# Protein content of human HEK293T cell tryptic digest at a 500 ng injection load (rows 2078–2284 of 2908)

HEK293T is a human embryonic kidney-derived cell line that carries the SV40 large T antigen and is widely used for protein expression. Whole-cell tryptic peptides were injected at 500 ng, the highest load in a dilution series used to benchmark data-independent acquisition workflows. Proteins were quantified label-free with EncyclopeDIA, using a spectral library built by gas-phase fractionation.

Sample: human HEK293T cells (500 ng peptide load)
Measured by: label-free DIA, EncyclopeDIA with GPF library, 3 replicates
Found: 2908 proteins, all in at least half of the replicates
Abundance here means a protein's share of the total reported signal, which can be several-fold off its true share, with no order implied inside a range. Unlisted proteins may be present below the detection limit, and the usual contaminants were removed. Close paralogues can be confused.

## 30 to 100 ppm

| gene name | accession | name |
| --- | --- | --- |
| ABL1 | P00519 | Tyrosine-protein kinase ABL1 |
| ACSL1 | P33121 | Long-chain-fatty-acid--CoA ligase 1 |
| ACTR5 | Q9H9F9 | Actin-related protein 5 |
| AFG2A | Q8NB90 | ATPase family gene 2 protein homolog A |
| AFG3L2 | Q9Y4W6 | Mitochondrial inner membrane m-AAA protease component AFG3L2 |
| AKAP9 | Q99996 | A-kinase anchor protein 9 |
| ALKBH5 | Q6P6C2 | RNA demethylase ALKBH5 |
| ANAPC2 | Q9UJX6 | Anaphase-promoting complex subunit 2 |
| ANKRD40 | Q6AI12 | Ankyrin repeat domain-containing protein 40 |
| AP3M1 | Q9Y2T2 | AP-3 complex subunit mu-1 |
| ARFIP2 | P53365 | Arfaptin-2 |
| ARHGEF18 | Q6ZSZ5 | Rho guanine nucleotide exchange factor 18 |
| ARPC1A | Q92747 | Actin-related protein 2/3 complex subunit 1A |
| ASCC1 | Q8N9N2 | Activating signal cointegrator 1 complex subunit 1 |
| ATAD2 | Q6PL18 | ATPase family AAA domain-containing protein 2 |
| ATG16L1 | Q676U5 | Autophagy-related protein 16-1 |
| ATG4A | Q8WYN0 | Cysteine protease ATG4A |
| ATR | Q13535 | Serine/threonine-protein kinase ATR |
| BAG4 | O95429 | BAG family molecular chaperone regulator 4 |
| BASP1 | P80723 | Brain acid soluble protein 1 |
| BCKDHB | P21953 | 2-oxoisovalerate dehydrogenase subunit beta, mitochondrial |
| BMS1 | Q14692 | Ribosome biogenesis protein BMS1 homolog |
| BRD8 | Q9H0E9 | Bromodomain-containing protein 8 |
| BTF3L4 | Q96K17 | Transcription factor BTF3 homolog 4 |
| CAP2 | P40123 | Adenylyl cyclase-associated protein 2 |
| CD276 | Q5ZPR3 | CD276 antigen |
| CD99L2 | Q8TCZ2 | CD99 antigen-like protein 2 |
| CDAN1 | Q8IWY9 | Codanin-1 |
| CENPU | Q71F23 | Centromere protein U |
| CEP350 | Q5VT06 | Centrosome-associated protein 350 |
| CHD1 | O14646 | Chromodomain-helicase-DNA-binding protein 1 |
| CHD3 | Q12873 | Chromodomain-helicase-DNA-binding protein 3 |
| CHERP | Q8IWX8 | Calcium homeostasis endoplasmic reticulum protein |
| CLASP2 | O75122 | CLIP-associating protein 2 |
| CLCC1 | Q96S66 | Chloride channel CLIC-like protein 1 |
| CLINT1 | Q14677 | Clathrin interactor 1 |
| CLPP | Q16740 | ATP-dependent Clp protease proteolytic subunit, mitochondrial |
| CNOT10 | Q9H9A5 | CCR4-NOT transcription complex subunit 10 |
| CNOT9 | Q92600 | CCR4-NOT transcription complex subunit 9 |
| CNPY3 | Q9BT09 | Protein canopy homolog 3 |
| COA1 | Q9GZY4 | Cytochrome c oxidase assembly factor 1 homolog |
| COASY | Q13057 | Bifunctional coenzyme A synthase |
| COPS2 | P61201 | COP9 signalosome complex subunit 2 |
| COPS7A | Q9UBW8 | COP9 signalosome complex subunit 7a |
| COQ3 | Q9NZJ6 | Ubiquinone biosynthesis O-methyltransferase, mitochondrial |
| CPS1 | P31327 | Carbamoyl-phosphate synthase [ammonia], mitochondrial |
| CUX1 | P39880 | Homeobox protein cut-like 1 |
| CZIB | Q9NWV4 | CXXC motif containing zinc binding protein |
| DACH1 | Q9UI36 | Dachshund homolog 1 |
| DDX24 | Q9GZR7 | ATP-dependent RNA helicase DDX24 |
| DOHH | Q9BU89 | Deoxyhypusine hydroxylase |
| DPP3 | Q9NY33 | Dipeptidyl peptidase 3 |
| DST | Q03001 | Dystonin |
| DTYMK | P23919 | Thymidylate kinase |
| DUS2 | Q9NX74 | tRNA-dihydrouridine(20) synthase [NAD(P)+]-like |
| EIF1AD | Q8N9N8 | Probable RNA-binding protein EIF1AD |
| ELAVL3 | Q14576 | ELAV-like protein 3 |
| EPN2 | O95208 | Epsin-2 |
| ESYT2 | A0FGR8 | Extended synaptotagmin-2 |
| EXOC1 | Q9NV70 | Exocyst complex component 1 |
| EXOC3 | O60645 | Exocyst complex component 3 |
| FAM114A2 | Q9NRY5 | Protein FAM114A2 |
| FAM120C | Q9NX05 | Constitutive coactivator of PPAR-gamma-like protein 2 |
| FANCD2 | Q9BXW9 | Fanconi anemia group D2 protein |
| FARS2 | O95363 | Phenylalanine--tRNA ligase, mitochondrial |
| FNDC3A | Q9Y2H6 | Fibronectin type-III domain-containing protein 3A |
| FOCAD | Q5VW36 | Focadhesin |
| GAK | O14976 | Cyclin-G-associated kinase |
| GAN | Q9H2C0 | Gigaxonin |
| GFPT2 | O94808 | Glutamine--fructose-6-phosphate aminotransferase [isomerizing] 2 |
| GINS4 | Q9BRT9 | DNA replication complex GINS protein SLD5 |
| GLA | P06280 | Alpha-galactosidase A |
| GLDC | P23378 | Glycine dehydrogenase (decarboxylating), mitochondrial |
| GLE1 | Q53GS7 | mRNA export factor GLE1 |
| GPKOW | Q92917 | G-patch domain and KOW motifs-containing protein |
| GRIPAP1 | Q4V328 | GRIP1-associated protein 1 |
| GRPEL2 | Q8TAA5 | GrpE protein homolog 2, mitochondrial |
| HCCS | P53701 | Holocytochrome c-type synthase |
| HOOK3 | Q86VS8 | Protein Hook homolog 3 |
| IDH3G | P51553 | Isocitrate dehydrogenase [NAD] subunit gamma, mitochondrial |
| IFT56 | A0AVF1 | Intraflagellar transport protein 56 |
| IFT74 | Q96LB3 | Intraflagellar transport protein 74 homolog |
| IKBKB | O14920 | Inhibitor of nuclear factor kappa-B kinase subunit beta |
| IST1 | P53990 | IST1 homolog |
| KANSL3 | Q9P2N6 | KAT8 regulatory NSL complex subunit 3 |
| KCTD15 | Q96SI1 | BTB/POZ domain-containing protein KCTD15 |
| KIAA2013 | Q8IYS2 | Uncharacterized protein KIAA2013 |
| KIDINS220 | Q9ULH0 | Kinase D-interacting substrate of 220 kDa |
| KIF1A | Q12756 | Kinesin-like protein KIF1A |
| KLC2 | Q9H0B6 | Kinesin light chain 2 |
| KLF16 | Q9BXK1 | Krueppel-like factor 16 |
| LIN54 | Q6MZP7 | Protein lin-54 homolog |
| LRCH3 | Q96II8 | DISP complex protein LRCH3 |
| LYN | P07948 | Tyrosine-protein kinase Lyn |
| MAP3K7 | O43318 | Mitogen-activated protein kinase kinase kinase 7 |
| MAP7D3 | Q8IWC1 | MAP7 domain-containing protein 3 |
| MASTL | Q96GX5 | Serine/threonine-protein kinase greatwall |
| MED16 | Q9Y2X0 | Mediator of RNA polymerase II transcription subunit 16 |
| MED4 | Q9NPJ6 | Mediator of RNA polymerase II transcription subunit 4 |
| METTL3 | Q86U44 | N(6)-adenosine-methyltransferase catalytic subunit METTL3 |
| MGST3 | O14880 | Glutathione S-transferase 3, mitochondrial |
| MICAL3 | Q7RTP6 | [F-actin]-monooxygenase MICAL3 |
| MLEC | Q14165 | Malectin |
| MOCOS | Q96EN8 | Molybdenum cofactor sulfurase |
| MPG | P29372 | DNA-3-methyladenine glycosylase |
| MRPS24 | Q96EL2 | Small ribosomal subunit protein uS3m |
| MRPS35 | P82673 | Small ribosomal subunit protein mS35 |
| MRPS9 | P82933 | Small ribosomal subunit protein uS9m |
| MRTFB | Q9ULH7 | Myocardin-related transcription factor B |
| MYCBP2 | O75592 | E3 ubiquitin-protein ligase MYCBP2 |
| N4BP1 | O75113 | NEDD4-binding protein 1 |
| NAGLU | P54802 | Alpha-N-acetylglucosaminidase |
| NES | P48681 | Nestin |
| NOL10 | Q9BSC4 | Nucleolar protein 10 |
| NOP56 | O00567 | Nucleolar protein 56 |
| NR3C1 | P04150 | Glucocorticoid receptor |
| NSUN4 | Q96CB9 | 5-cytosine rRNA methyltransferase NSUN4 |
| NUDT12 | Q9BQG2 | NAD-capped RNA hydrolase NUDT12 |
| NUDT16L1 | Q9BRJ7 | Tudor-interacting repair regulator protein |
| OXSM | Q9NWU1 | 3-oxoacyl-[acyl-carrier-protein] synthase, mitochondrial |
| PACSIN2 | Q9UNF0 | Protein kinase C and casein kinase substrate in neurons protein 2 |
| PAFAH1B2 | P68402 | Platelet-activating factor acetylhydrolase IB subunit alpha2 |
| PALS1 | Q8N3R9 | Protein PALS1 |
| PARD6B | Q9BYG5 | Partitioning defective 6 homolog beta |
| PCM1 | Q15154 | Pericentriolar material 1 protein |
| PI4KA | P42356 | Phosphatidylinositol 4-kinase alpha |
| PIGO | Q8TEQ8 | GPI ethanolamine phosphate transferase 3, catalytic subunit |
| PIP4K2A | P48426 | Phosphatidylinositol 5-phosphate 4-kinase type-2 alpha |
| PIP5K1A | Q99755 | Phosphatidylinositol 4-phosphate 5-kinase type-1 alpha |
| PITHD1 | Q9GZP4 | PITH domain-containing protein 1 |
| PITPNA | Q00169 | Phosphatidylinositol transfer protein alpha isoform |
| PKN3 | Q6P5Z2 | Serine/threonine-protein kinase N3 |
| PLA2G15 | Q8NCC3 | Lysosomal phospholipase A and acyltransferase |
| PLCB3 | Q01970 | 1-phosphatidylinositol 4,5-bisphosphate phosphodiesterase beta-3 |
| PLEKHA1 | Q9HB21 | Pleckstrin homology domain-containing family A member 1 |
| PLK1 | P53350 | Serine/threonine-protein kinase PLK1 |
| POGLUT2 | Q6UW63 | Protein O-glucosyltransferase 2 |
| POLG | P54098 | DNA polymerase subunit gamma-1 |
| POLR3D | P05423 | DNA-directed RNA polymerase III subunit RPC4 |
| POLRMT | O00411 | DNA-directed RNA polymerase, mitochondrial |
| POM121C/POM121 | A8CG34 | Nuclear envelope pore membrane protein POM 121C |
| PPP1R12C | Q9BZL4 | Protein phosphatase 1 regulatory subunit 12C |
| PPP1R8 | Q12972 | Nuclear inhibitor of protein phosphatase 1 |
| PPP6R2 | O75170 | Serine/threonine-protein phosphatase 6 regulatory subunit 2 |
| PRC1 | O43663 | Protein regulator of cytokinesis 1 |
| PRKCI | P41743 | Protein kinase C iota type |
| PRPS2 | P11908 | Ribose-phosphate pyrophosphokinase 2 |
| PRUNE1 | Q86TP1 | Exopolyphosphatase PRUNE1 |
| PTPN13 | Q12923 | Tyrosine-protein phosphatase non-receptor type 13 |
| PUM3 | Q15397 | Pumilio homolog 3 |
| PURA | Q00577 | Transcriptional activator protein Pur-alpha |
| RAB6A | P20340 | Ras-related protein Rab-6A |
| RAI14 | Q9P0K7 | Ankycorbin |
| RASA1 | P20936 | Ras GTPase-activating protein 1 |
| RBM4B | Q9BQ04 | RNA-binding protein 4B |
| RCCD1 | A6NED2 | RCC1 domain-containing protein 1 |
| RNGTT | O60942 | mRNA-capping enzyme |
| RNMT | O43148 | mRNA cap guanine-N(7) methyltransferase |
| RPP30 | P78346 | Ribonuclease P protein subunit p30 |
| RSBN1L | Q6PCB5 | Lysine-specific demethylase RSBN1L |
| SAAL1 | Q96ER3 | Protein SAAL1 |
| SEC23B | Q15437 | Protein transport protein Sec23B |
| SEC24A | O95486 | Protein transport protein Sec24A |
| SERGEF | Q9UGK8 | Secretion-regulating guanine nucleotide exchange factor |
| SETX | Q7Z333 | Probable helicase senataxin |
| SMARCAD1 | Q9H4L7 | SWI/SNF-related matrix-associated actin-dependent regulator of chromatin subfamily A containing DEAD/H box 1 |
| SMYD3 | Q9H7B4 | Histone-lysine N-methyltransferase SMYD3 |
| SNRNP70 | P08621 | U1 small nuclear ribonucleoprotein 70 kDa |
| SPAST | Q9UBP0 | Spastin |
| SPTLC2 | O15270 | Serine palmitoyltransferase 2 |
| SQSTM1 | Q13501 | Sequestosome-1 |
| SRPK1 | Q96SB4 | SRSF protein kinase 1 |
| STAT2 | P52630 | Signal transducer and activator of transcription 2 |
| STIM1 | Q13586 | Stromal interaction molecule 1 |
| STX10 | O60499 | Syntaxin-10 |
| STXBP3 | O00186 | Syntaxin-binding protein 3 |
| SUOX | P51687 | Sulfite oxidase, mitochondrial |
| TIMM8A | O60220 | Mitochondrial import inner membrane translocase subunit Tim8 A |
| TLK1 | Q9UKI8 | Serine/threonine-protein kinase tousled-like 1 |
| TLN2 | Q9Y4G6 | Talin-2 |
| TMEM209 | Q96SK2 | Transmembrane protein 209 |
| TMX2 | Q9Y320 | Thioredoxin-related transmembrane protein 2 |
| TOM1L1 | O75674 | TOM1-like protein 1 |
| TP53RK | Q96S44 | EKC/KEOPS complex subunit TP53RK |
| TRAF7 | Q6Q0C0 | E3 ubiquitin-protein ligase TRAF7 |
| TRIM11 | Q96F44 | E3 ubiquitin-protein ligase TRIM11 |
| TRIM26 | Q12899 | Tripartite motif-containing protein 26 |
| TRIM47 | Q96LD4 | E3 ubiquitin-protein ligase TRIM47 |
| TSEN34 | Q9BSV6 | tRNA-splicing endonuclease subunit Sen34 |
| TTF2 | Q9UNY4 | Transcription termination factor 2 |
| TUT7 | Q5VYS8 | Terminal uridylyltransferase 7 |
| URB1 | O60287 | Nucleolar pre-ribosomal-associated protein 1 |
| VANGL1 | Q8TAA9 | Vang-like protein 1 |
| VCPIP1 | Q96JH7 | Deubiquitinating protein VCPIP1 |
| VPS13A | Q96RL7 | Intermembrane lipid transfer protein VPS13A |
| VPS18 | Q9P253 | Vacuolar protein sorting-associated protein 18 homolog |
| VPS4A | Q9UN37 | Vacuolar protein sorting-associated protein 4A |
| VPS50 | Q96JG6 | Syndetin |
| WASHC5 | Q12768 | WASH complex subunit 5 |
| WDR11 | Q9BZH6 | WD repeat-containing protein 11 |
| WDR4 | P57081 | tRNA (guanine-N(7)-)-methyltransferase non-catalytic subunit WDR4 |
| WDR46 | O15213 | WD repeat-containing protein 46 |
| WDR6 | Q9NNW5 | tRNA (34-2'-O)-methyltransferase regulator WDR6 |
| WRNIP1 | Q96S55 | ATPase WRNIP1 |
| YRDC | Q86U90 | Threonylcarbamoyl-AMP synthase |
| ZHX1 | Q9UKY1 | Zinc fingers and homeoboxes protein 1 |
| ZNF346 | Q9UL40 | Zinc finger protein 346 |